== DPS1 (Aspartate--tRNA ligase, cytoplasmic), Saccharomyces cerevisiae ==

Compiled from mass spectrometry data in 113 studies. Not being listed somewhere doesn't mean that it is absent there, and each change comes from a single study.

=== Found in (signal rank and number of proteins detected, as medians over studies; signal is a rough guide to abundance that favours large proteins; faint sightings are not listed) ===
  cultured cells — rank 160 of 2800 (96 studies, middle half 120 to 210)
  meiotic cells — rank 160 of 2600 (1 study)
  colonies — rank 220 of 2500 (1 study)
  yeast bread (Triticum aestivum with Saccharomyces cerevisiae) — rank 400 of 1400 (1 study)

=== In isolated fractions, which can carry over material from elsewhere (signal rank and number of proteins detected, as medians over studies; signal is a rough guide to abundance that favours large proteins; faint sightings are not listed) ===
  cultured cells, soluble fraction — rank 140 of 2200 (4 studies, 80 to 160)
  cultured cells, insoluble fraction — rank 190 of 3000 (2 studies, 160 to 210)
  cultured cells, cytosol — rank 180 of 2600 (1 study)
  cultured cells, polysome fraction F2 (disomes) — rank 130 of 920 (1 study)
  cultured cells, chromatin — rank 290 of 4300 (2 studies, 270 to 320)
  cultured cells, polysome fraction F4 — rank 130 of 810 (1 study)
  cultured cells, heavy polysome fraction F5 — rank 120 of 680 (1 study)
  cultured cells, polysome fraction F3 — rank 140 of 840 (1 study)
  cultured cells, monosome fraction F1 — rank 150 of 1000 (1 study)
  cultured cells, ribosomes — rank 280 of 1900 (1 study)
  cultured cells, 12,000 g pellet — rank 490 of 3600 (1 study)
  cultured cells, 24,000 g pellet — rank 490 of 3400 (1 study)
  cultured cells, 1,000 g pellet — rank 550 of 3900 (1 study)
  cultured cells, 3,000 g pellet — rank 560 of 3900 (1 study)
  cultured cells, vacuoles — rank 410 of 1600 (2 studies, 310 to 510)
  cultured cells, 6,000 g pellet — rank 690 of 4000 (1 study)
  cultured cells, nucleus — rank 650 of 3400 (2 studies, 390 to 910)
  cultured cells, 78,000 g pellet — rank 730 of 2800 (1 study)
  cultured cells, mitochondria — rank 830 of 3000 (3 studies, 520 to 920)

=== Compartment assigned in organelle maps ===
  cytosol — yeast cells

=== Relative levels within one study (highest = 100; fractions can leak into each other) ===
  fractions of cultured cells: whole 100, crude membranes 14, ER membranes, Rtn1 immunoisolation 11, carbonate-washed membranes 6
  fractions of cultured cells: cytosol 100, 3,000 g pellet 28, 1,000 g pellet 25, 12,000 g pellet 21, down to 78,000 g pellet 9

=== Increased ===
  24 h vs start of fermentation [Saccharomyces cerevisiae yeast cells in beer fermentation]: 2× (n=2)
  46 °C for 30 min vs 25 °C [soluble fraction of Saccharomyces cerevisiae cultures]: 1.7× (n=3)
  Zeocin vs untreated, in wild-type cells [chromatin fraction of alpha-factor G1-arrested Saccharomyces cerevisiae cells]: 1.3× (n=3)
  Hsf1 depletion with Msn2/Msn4 deletion vs wild type, at 37 °C for 60 min [Saccharomyces cerevisiae cells]: 1.5× (n=3)
  desiccated and rehydrated soluble fraction vs total lysate [clarified lysate of Saccharomyces cerevisiae BY4742 cells from log-phase culture]: 2.1× (n=3)
  37 °C vs 23 °C in wild type [mitochondria isolated from Saccharomyces cerevisiae YPH499 cells]: 1.7× (n=4)

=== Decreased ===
  42 °C for 30 min then recovery at 25 °C vs 25 °C [soluble fraction of Saccharomyces cerevisiae cultures]: 1.6× (n=3)

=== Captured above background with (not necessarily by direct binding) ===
  wild-type uS5-FTP pull-down vs FTP alone [FTP affinity purifications from Saccharomyces cerevisiae cells]: quantified only in uS5 wild type (n=4)

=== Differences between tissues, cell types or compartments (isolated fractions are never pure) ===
  pellet vs supernatant fraction, unstressed [high-speed sedimentation fractions of cross-linked lysate of Saccharomyces cerevisiae cells expressing Myc-tagged Tpk3]: 9.9× lower (n=3)
  Elo3-isolated ER membranes vs whole cell lysate [Saccharomyces cerevisiae cells expressing Elo3 bait grown in SCD complete medium]: 4.6× lower (n=3)
  Rtn1-isolated ER membranes vs whole cell lysate [Saccharomyces cerevisiae cells expressing Rtn1 bait grown in SCD complete medium]: 4× lower (n=3)

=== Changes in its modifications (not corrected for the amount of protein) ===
  S14 phosphorylation (P04802): rapamycin for 1 h vs untreated, in npr1 deletion cells [Saccharomyces cerevisiae cells grown in synthetic dextrose complete medium]: 3.1× higher (n=3)
  S14 phosphorylation (P04802): nitrogen starvation vs exponential growth, wild type [Saccharomyces cerevisiae wild-type cells grown in synthetic dextrose complete medium]: 1.9× higher (n=6)
  S14 phosphorylation (P04802): starvation vs exponential growth [Saccharomyces cerevisiae BY4741 cells]: 19× higher (n=2)
  S301 phosphorylation (P04802): starvation vs exponential growth [Saccharomyces cerevisiae BY4741 cells]: 1.8× lower (n=2)